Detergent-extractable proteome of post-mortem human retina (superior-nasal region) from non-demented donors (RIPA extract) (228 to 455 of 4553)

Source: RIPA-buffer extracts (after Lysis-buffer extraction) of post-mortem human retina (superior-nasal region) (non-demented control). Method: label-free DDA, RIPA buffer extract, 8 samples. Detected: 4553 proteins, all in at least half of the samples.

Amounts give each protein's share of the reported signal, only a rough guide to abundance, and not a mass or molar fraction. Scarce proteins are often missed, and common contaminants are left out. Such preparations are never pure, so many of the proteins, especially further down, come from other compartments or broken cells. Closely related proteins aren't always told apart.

gene	accession	protein	share (%)	annotated_in
CAP1	Q01518	Adenylyl cyclase-associated protein 1	0.079	cell membrane
BAG3	O95817	BAG family molecular chaperone regulator 3	0.079	nucleus and cytoplasm
DPYSL5	Q9BPU6	Dihydropyrimidinase-related protein 5	0.078	cytoplasm
ATP6V1E1	P36543	V-type proton ATPase subunit E 1	0.078	apical cell membrane and cytoplasmic vesicle
COX6B1	P14854	Cytochrome c oxidase subunit 6B1	0.078	mitochondrion
PHB1	P35232	Prohibitin 1	0.077	mitochondrion and nucleus
FABP7	O15540	Fatty acid-binding protein, brain	0.077	cytoplasm
AIFM1	O95831	Apoptosis-inducing factor 1, mitochondrial	0.077	mitochondrion and cytoplasm
APMAP	Q9HDC9	Adipocyte plasma membrane-associated protein	0.076	membrane
SOD1	P00441	Superoxide dismutase [Cu-Zn]	0.076	cytoplasm and nucleus
COTL1	Q14019	Coactosin-like protein	0.075	cytoplasm and cytoskeleton
ANXA4	P09525	Annexin A4	0.075	zymogen granule membrane
DDB1	Q16531	DNA damage-binding protein 1	0.075	cytoplasm and nucleus
DNPEP	Q9ULA0	Aspartyl aminopeptidase	0.075	cytoplasm
TSNAX	Q99598	Translin-associated protein X	0.073	cytoplasm and perinuclear region
GDI2	P50395	Rab GDP dissociation inhibitor beta	0.073	cytoplasm and membrane
MAPT	P10636	Microtubule-associated protein tau	0.072	cytoplasm and cytosol
LRP1	Q07954	Prolow-density lipoprotein receptor-related protein 1	0.072	cell membrane and membrane
ATP1A2	P50993	Sodium/potassium-transporting ATPase subunit alpha-2	0.072	membrane and cell membrane
PRDX5	P30044	Peroxiredoxin-5, mitochondrial	0.071	mitochondrion and cytoplasm
GNAS	Q5JWF2	Guanine nucleotide-binding protein G(s) subunit alpha isoforms XLas	0.071	cell membrane and apical cell membrane
LGALS3BP	Q08380	Galectin-3-binding protein	0.07	secreted and extracellular space
RAB7A	P51149	Ras-related protein Rab-7a	0.07	cytoplasmic vesicle and phagosome membrane
ATP6V0A1	Q93050	V-type proton ATPase 116 kDa subunit a 1	0.07	cytoplasmic vesicle and clathrin-coated vesicle membrane
ADSL	P30566	Adenylosuccinate lyase	0.07	
CDC42	P60953	Cell division control protein 42 homolog	0.07	cell membrane and cytoplasm
NDUFA12	Q9UI09	NADH dehydrogenase [ubiquinone] 1 alpha subcomplex subunit 12	0.07	mitochondrion
CLU	P10909	Clusterin	0.069	secreted and cytoplasm
TLN1	Q9Y490	Talin-1	0.069	cell projection and ruffle membrane
C3	P01024	Complement C3	0.069	secreted and cell surface
CISD1	Q9NZ45	CDGSH iron-sulfur domain-containing protein 1	0.069	mitochondrion
LAMB2	P55268	Laminin subunit beta-2	0.069	secreted and extracellular space
HNRNPC	P07910	Heterogeneous nuclear ribonucleoproteins C1/C2	0.069	nucleus
LGALS1	P09382	Galectin-1	0.068	secreted and extracellular space
NNT	Q13423	NAD(P) transhydrogenase, mitochondrial	0.068	mitochondrion
GSTO1	P78417	Glutathione S-transferase omega-1	0.068	cytoplasm and cytosol
NDUFB10	O96000	NADH dehydrogenase [ubiquinone] 1 beta subcomplex subunit 10	0.067	mitochondrion
LMNA	P02545	Prelamin-A/C	0.067	nucleus and nucleoplasm
SNAP25	P60880	Synaptosomal-associated protein 25	0.066	cytoplasm and perinuclear region
AK1	P00568	Adenylate kinase isoenzyme 1	0.066	cytoplasm
UQCRB	P14927	Cytochrome b-c1 complex subunit 7	0.066	mitochondrion
HNRNPA3	P51991	Heterogeneous nuclear ribonucleoprotein A3	0.065	nucleus
PDHB	P11177	Pyruvate dehydrogenase E1 component subunit beta, mitochondrial	0.065	mitochondrion
COX7A2	P14406	Cytochrome c oxidase subunit 7A2, mitochondrial	0.065	mitochondrion
RAC1	P63000	Ras-related C3 botulinum toxin substrate 1	0.064	cell membrane and melanosome
ITGAV	P06756	Integrin alpha-V	0.064	cell membrane and cell junction
ME1	P48163	NADP-dependent malic enzyme	0.064	cytoplasm
TUBA4A	P68366	Tubulin alpha-4A chain	0.064	cytoplasm and cytoskeleton
CAND1	Q86VP6	Cullin-associated NEDD8-dissociated protein 1	0.064	cytoplasm and nucleus
BCAP31	P51572	B-cell receptor-associated protein 31	0.063	endoplasmic reticulum
RPL11	P62913	Large ribosomal subunit protein uL5	0.063	nucleus and nucleolus
CFL1	P23528	Cofilin-1	0.063	nucleus and cytoplasm
HNRNPL	P14866	Heterogeneous nuclear ribonucleoprotein L	0.063	nucleus and nucleoplasm
HNRNPM	P52272	Heterogeneous nuclear ribonucleoprotein M	0.063	nucleus and nucleolus
CNGB1	Q14028	Cyclic nucleotide-gated channel beta-1	0.063	cell membrane and cell projection
WIPF2	Q8TF74	WAS/WASL-interacting protein family member 2	0.062	cytoplasm and cytoskeleton
CEND1	Q8N111	Cell cycle exit and neuronal differentiation protein 1	0.062	membrane
CKAP4	Q07065	Cytoskeleton-associated protein 4	0.061	endoplasmic reticulum and cell membrane
TMED10	P49755	Transmembrane emp24 domain-containing protein 10	0.061	endoplasmic reticulum and Golgi
G6PD	P11413	Glucose-6-phosphate 1-dehydrogenase	0.061	cytoplasm and cytosol
DCTN2	Q13561	Dynactin subunit 2	0.061	cytoplasm and cytoskeleton
REEP6	Q96HR9	Receptor expression-enhancing protein 6	0.061	endoplasmic reticulum and cytoplasmic vesicle
CCT2	P78371	T-complex protein 1 subunit beta	0.061	cytoplasm
UBE2N	P61088	Ubiquitin-conjugating enzyme E2 N	0.06	nucleus and cytoplasm
NDUFAB1	O14561	Acyl carrier protein, mitochondrial	0.06	mitochondrion
SHTN1	A0MZ66	Shootin-1	0.059	perikaryon and cell projection
PDHA1	P08559	Pyruvate dehydrogenase E1 component subunit alpha, somatic form, mitochondrial	0.059	mitochondrion
NCEH1	Q6PIU2	Neutral cholesterol ester hydrolase 1	0.059	cell membrane and microsome
DNAJC8	O75937	DnaJ homolog subfamily C member 8	0.059	nucleus
YWHAB	P31946	14-3-3 protein beta/alpha	0.059	cytoplasm and melanosome
NDUFA4	O00483	Cytochrome c oxidase subunit NDUFA4	0.058	mitochondrion
MAP1A	P78559	Microtubule-associated protein 1A	0.058	cytoplasm and cytoskeleton
L1CAM	P32004	Neural cell adhesion molecule L1	0.057	cell membrane and cell projection
MAOB	P27338	Amine oxidase [flavin-containing] B	0.057	mitochondrion
NDUFA5	Q16718	NADH dehydrogenase [ubiquinone] 1 alpha subcomplex subunit 5	0.057	mitochondrion
MPC1	Q9Y5U8	Mitochondrial pyruvate carrier 1	0.056	mitochondrion
CALB2	P22676	Calretinin	0.056	synapse and cell projection
SET	Q01105	Protein SET	0.056	cytoplasm and cytosol
HP	P00738	Haptoglobin	0.056	secreted
YWHAG	P61981	14-3-3 protein gamma	0.055	cytoplasm and cytosol
CCT8	P50990	T-complex protein 1 subunit theta	0.055	cytoplasm and cytoskeleton
PRKCSH	P14314	Glucosidase 2 subunit beta	0.055	endoplasmic reticulum
SYT1	P21579	Synaptotagmin-1	0.055	cytoplasmic vesicle and secretory vesicle membrane
PSMB1	P20618	Proteasome subunit beta type-1	0.055	cytoplasm and nucleus
CTTN	Q14247	Src substrate cortactin	0.055	cytoplasm and cytoskeleton
ATP5IF1	Q9UII2	ATPase inhibitor, mitochondrial	0.055	mitochondrion
MRPL39	Q9NYK5	Large ribosomal subunit protein mL39	0.055	mitochondrion
UQCRH	P07919	Cytochrome b-c1 complex subunit 6, mitochondrial	0.055	mitochondrion
QDPR	P09417	Dihydropteridine reductase	0.054	
HADHA	P40939	Trifunctional enzyme subunit alpha, mitochondrial	0.054	mitochondrion
VDAC3	Q9Y277	Non-selective voltage-gated ion channel VDAC3	0.054	mitochondrion and membrane
MT-CO1	P00395	Cytochrome c oxidase subunit 1	0.054	mitochondrion
PEA15	Q15121	Astrocytic phosphoprotein PEA-15	0.054	cytoplasm
H1-2	P16403	Histone H1.2	0.054	nucleus and chromosome
CTNNA1	P35221	Catenin alpha-1	0.054	cytoplasm and cytoskeleton
PHB2	Q99623	Prohibitin-2	0.054	mitochondrion and cytoplasm
ST13	P50502	Hsc70-interacting protein	0.054	cytoplasm
ILVBL	A1L0T0	2-hydroxyacyl-CoA lyase 2	0.054	endoplasmic reticulum
LMNB1	P20700	Lamin-B1	0.054	nucleus
NSF	P46459	Vesicle-fusing ATPase	0.053	cytoplasm
ATP2B4	P23634	Plasma membrane calcium-transporting ATPase 4	0.053	cell membrane and cell projection
SNCG	O76070	Gamma-synuclein	0.053	cytoplasm and perinuclear region
CCT7	Q99832	T-complex protein 1 subunit eta	0.053	cytoplasm
DBN1	Q16643	Drebrin	0.053	cytoplasm and cell projection
ELAVL1	Q15717	ELAV-like protein 1	0.053	cytoplasm and nucleus
ANXA1	P04083	Annexin A1	0.052	nucleus and cytoplasm
SAMM50	Q9Y512	Sorting and assembly machinery component 50 homolog	0.052	mitochondrion and cytoplasm
AARS1	P49588	Alanine--tRNA ligase, cytoplasmic	0.051	cytoplasm and nucleus
YWHAQ	P27348	14-3-3 protein theta	0.051	cytoplasm
NONO	Q15233	Non-POU domain-containing octamer-binding protein	0.051	nucleus and nucleolus
SERPINA3	P01011	Alpha-1-antichymotrypsin	0.051	secreted
NDUFV2	P19404	NADH dehydrogenase [ubiquinone] flavoprotein 2, mitochondrial	0.051	mitochondrion
ECH1	Q13011	Delta(3,5)-Delta(2,4)-dienoyl-CoA isomerase, mitochondrial	0.051	mitochondrion and peroxisome
ASPH	Q12797	Aspartyl/asparaginyl beta-hydroxylase	0.051	endoplasmic reticulum and sarcoplasmic reticulum membrane
LTA4H	P09960	Leukotriene A-4 hydrolase	0.051	cytoplasm
REEP5	Q00765	Receptor expression-enhancing protein 5	0.051	endoplasmic reticulum and sarcoplasmic reticulum membrane
PVALB	P20472	Parvalbumin alpha	0.051	
SYP	P08247	Synaptophysin	0.05	cytoplasmic vesicle and secretory vesicle
TUBB4A	P04350	Tubulin beta-4A chain	0.05	cytoplasm and cytoskeleton
DLD	P09622	Dihydrolipoyl dehydrogenase, mitochondrial	0.05	mitochondrion and nucleus
GUK1	Q16774	Guanylate kinase	0.05	photoreceptor inner segment and cytoplasm
NPTN	Q9Y639	Neuroplastin	0.05	cell membrane and postsynaptic density
XRCC5	P13010	X-ray repair cross-complementing protein 5	0.05	nucleus and nucleolus
PNP	P00491	Purine nucleoside phosphorylase	0.049	cytoplasm
RPL6	Q02878	Large ribosomal subunit protein eL6	0.049	cytoplasm and cytosol
DNAJC5	Q9H3Z4	DnaJ homolog subfamily C member 5	0.049	cytoplasm and cytosol
AKR1B1	P15121	Aldo-keto reductase family 1 member B1	0.049	cytoplasm
ITGA2	P17301	Integrin alpha-2	0.049	membrane
PRXL2A	Q9BRX8	Peroxiredoxin-like 2A	0.049	cytoplasm and secreted
GPD1L	Q8N335	Glycerol-3-phosphate dehydrogenase 1-like protein	0.049	cytoplasm
ADH5	P11766	Alcohol dehydrogenase class-3	0.049	cytoplasm
ANXA2	P07355	Annexin A2	0.049	secreted and extracellular space
SLC25A3	Q00325	Solute carrier family 25 member 3	0.049	mitochondrion
CYB5R1	Q9UHQ9	NADH-cytochrome b5 reductase 1	0.049	membrane
ATP5MG	O75964	ATP synthase F(0) complex subunit g, mitochondrial	0.049	mitochondrion
OPN1MW	P04001	Medium-wave-sensitive opsin 1	0.048	cell membrane
SCARB2	Q14108	Lysosome membrane protein 2	0.048	lysosome
ATP5ME	P56385	ATP synthase F(0) complex subunit e, mitochondrial	0.048	mitochondrion
PGM1	P36871	Phosphoglucomutase-1	0.048	cytoplasm
CCT4	P50991	T-complex protein 1 subunit delta	0.048	cytoplasm and melanosome
SSB	P05455	Lupus La protein	0.047	nucleus
NEFM	P07197	Neurofilament medium polypeptide	0.047	cytoplasm and cytoskeleton
RPN2	P04844	Dolichyl-diphosphooligosaccharide--protein glycosyltransferase subunit 2	0.047	endoplasmic reticulum
ALDH2	P05091	Aldehyde dehydrogenase, mitochondrial	0.047	mitochondrion
ATP5F1D	P30049	ATP synthase F(1) complex subunit delta, mitochondrial	0.047	mitochondrion
COX6A1	P12074	Cytochrome c oxidase subunit 6A1, mitochondrial	0.047	mitochondrion
EPB41L3	Q9Y2J2	Band 4.1-like protein 3	0.047	cytoplasm and cytoskeleton
XRCC6	P12956	X-ray repair cross-complementing protein 6	0.047	nucleus and chromosome
DPYSL4	O14531	Dihydropyrimidinase-related protein 4	0.047	cytoplasm
AFG3L2	Q9Y4W6	Mitochondrial inner membrane m-AAA protease component AFG3L2	0.046	mitochondrion
TUBB3	Q13509	Tubulin beta-3 chain	0.046	cytoplasm and cytoskeleton
C9	P02748	Complement component C9	0.046	secreted and target cell membrane
GPM6A	P51674	Neuronal membrane glycoprotein M6-a	0.046	cell membrane and cell projection
NAGK	Q9UJ70	N-acetyl-D-glucosamine kinase	0.046	
NFASC	O94856	Neurofascin	0.046	cell membrane and cell junction
ACTN4	O43707	Alpha-actinin-4	0.046	nucleus and cytoplasm
STX1B	P61266	Syntaxin-1B	0.046	membrane and nucleus
GNB3	P16520	Guanine nucleotide-binding protein G(I)/G(S)/G(T) subunit beta-3	0.046	
KHSRP	Q92945	Far upstream element-binding protein 2	0.046	nucleus and cytoplasm
AMPH	P49418	Amphiphysin	0.045	cytoplasmic vesicle and secretory vesicle
VARS1	P26640	Valine--tRNA ligase	0.045	
PPP2R1A	P30153	Serine/threonine-protein phosphatase 2A 65 kDa regulatory subunit A alpha isoform	0.044	cytoplasm and nucleus
ATP6V0D1	P61421	V-type proton ATPase subunit d 1	0.044	membrane and lysosome
PPP5C	P53041	Serine/threonine-protein phosphatase 5	0.044	nucleus and cytoplasm
NDUFB9	Q9Y6M9	NADH dehydrogenase [ubiquinone] 1 beta subcomplex subunit 9	0.043	mitochondrion
SELENBP1	Q13228	Methanethiol oxidase	0.043	nucleus and cytoplasm
ABLIM1	O14639	Actin-binding LIM protein 1	0.043	cytoplasm and cytoskeleton
HBD	P02042	Hemoglobin subunit delta	0.043	
NES	P48681	Nestin	0.043	
ABAT	P80404	4-aminobutyrate aminotransferase, mitochondrial	0.043	mitochondrion
ALDH7A1	P49419	Alpha-aminoadipic semialdehyde dehydrogenase	0.043	cytoplasm and cytosol
NDUFB6	O95139	NADH dehydrogenase [ubiquinone] 1 beta subcomplex subunit 6	0.042	mitochondrion
NT5E	P21589	5'-nucleotidase	0.042	cell membrane
VAPA	Q9P0L0	Vesicle-associated membrane protein-associated protein A	0.042	endoplasmic reticulum and cell membrane
RAB3A	P20336	Ras-related protein Rab-3A	0.042	cytoplasm and cytosol
SYNM	O15061	Synemin	0.042	cytoplasm and cytoskeleton
AHSA1	O95433	Activator of 90 kDa heat shock protein ATPase homolog 1	0.042	cytoplasm and cytosol
SRI	P30626	Sorcin	0.042	cytoplasm and sarcoplasmic reticulum membrane
CD59	P13987	CD59 glycoprotein	0.041	cell membrane and secreted
SCCPDH	Q8NBX0	Saccharopine dehydrogenase-like oxidoreductase	0.041	
HSPE1	P61604	10 kDa heat shock protein, mitochondrial	0.041	mitochondrion
PTMS	P20962	Parathymosin	0.041	
MSN	P26038	Moesin	0.041	cell membrane and cytoplasm
RAB11B	Q15907	Ras-related protein Rab-11B	0.041	recycling endosome membrane and cytoplasmic vesicle
EEA1	Q15075	Early endosome antigen 1	0.041	cytoplasm and early endosome membrane
RPSA	P08865	Small ribosomal subunit protein uS2	0.041	cell membrane and cytoplasm
NDUFS8	O00217	NADH dehydrogenase [ubiquinone] iron-sulfur protein 8, mitochondrial	0.041	mitochondrion
GATD3B	A0A0B4J2D5	Putative glutamine amidotransferase-like class 1 domain-containing protein 3B, mitochondrial	0.041	
AAMDC	Q9H7C9	Mth938 domain-containing protein	0.041	cytoplasm
EEF2	P13639	Elongation factor 2	0.04	cytoplasm and nucleus
HSP90AB1	P08238	Heat shock protein HSP 90-beta	0.04	cytoplasm and melanosome
CNTNAP1	P78357	Contactin-associated protein 1	0.04	membrane and cell junction
DLST	P36957	Dihydrolipoyllysine-residue succinyltransferase component of 2-oxoglutarate dehydrogenase complex, mitochondrial	0.04	mitochondrion and nucleus
CRYZ	Q08257	Quinone oxidoreductase	0.04	cytoplasm
EPN1	Q9Y6I3	Epsin-1	0.04	cytoplasm and cell membrane
OXCT1	P55809	Succinyl-CoA:3-ketoacid coenzyme A transferase 1, mitochondrial	0.04	mitochondrion
SERPINB6	P35237	Serpin B6	0.04	cytoplasm
NDUFA7	O95182	NADH dehydrogenase [ubiquinone] 1 alpha subcomplex subunit 7	0.04	mitochondrion
RAB14	P61106	Ras-related protein Rab-14	0.039	recycling endosome and early endosome membrane
HNRNPU	Q00839	Heterogeneous nuclear ribonucleoprotein U	0.039	nucleus and chromosome
CLTB	P09497	Clathrin light chain B	0.039	cytoplasmic vesicle membrane and membrane
SKP1	P63208	S-phase kinase-associated protein 1	0.039	
PRKDC	P78527	DNA-dependent protein kinase catalytic subunit	0.039	nucleus and nucleolus
NDUFB3	O43676	NADH dehydrogenase [ubiquinone] 1 beta subcomplex subunit 3	0.039	mitochondrion
VCL	P18206	Vinculin	0.039	cell membrane and cell junction
ACE	P12821	Angiotensin-converting enzyme	0.038	cell membrane and cytoplasm
THY1	P04216	Thy-1 membrane glycoprotein	0.038	cell membrane
SNAP29	O95721	Synaptosomal-associated protein 29	0.038	cytoplasm and Golgi
STOML2	Q9UJZ1	Stomatin-like protein 2, mitochondrial	0.038	cell membrane and mitochondrion
NDUFS6	O75380	NADH dehydrogenase [ubiquinone] iron-sulfur protein 6, mitochondrial	0.038	mitochondrion
CNTFR	P26992	Ciliary neurotrophic factor receptor subunit alpha	0.038	cell membrane
NDUFA8	P51970	NADH dehydrogenase [ubiquinone] 1 alpha subcomplex subunit 8	0.038	mitochondrion
NECTIN2	Q92692	Nectin-2	0.038	cell membrane
RTRAF	Q9Y224	RNA transcription, translation and transport factor protein	0.038	nucleus and cytoplasm
APP	P05067	Amyloid-beta precursor protein	0.038	cell membrane and membrane
MYH10	P35580	Myosin-10	0.038	cell projection and lamellipodium
FAM162A	Q96A26	Protein FAM162A	0.037	mitochondrion
VAT1L	Q9HCJ6	Synaptic vesicle membrane protein VAT-1 homolog-like	0.037	
IGHG1	P01857	Immunoglobulin heavy constant gamma 1	0.037	secreted and cell membrane
AKR7A2	O43488	Aflatoxin B1 aldehyde reductase member 2	0.037	mitochondrion and Golgi
CD44	P16070	CD44 antigen	0.037	cell membrane and cell projection
FUNDC2	Q9BWH2	FUN14 domain-containing protein 2	0.037	mitochondrion and nucleus
PTK7	Q13308	Inactive tyrosine-protein kinase 7	0.037	membrane and cell junction
NDUFA6	P56556	NADH dehydrogenase [ubiquinone] 1 alpha subcomplex subunit 6	0.037	mitochondrion
RPS25	P62851	Small ribosomal subunit protein eS25	0.037	cytoplasm
DDAH2	O95865	Putative hydrolase DDAH2	0.037	cytoplasm and mitochondrion
ACADVL	P49748	Very long-chain specific acyl-CoA dehydrogenase, mitochondrial	0.037	mitochondrion
SNAP91	O60641	Clathrin coat assembly protein AP180	0.036	cell membrane and membrane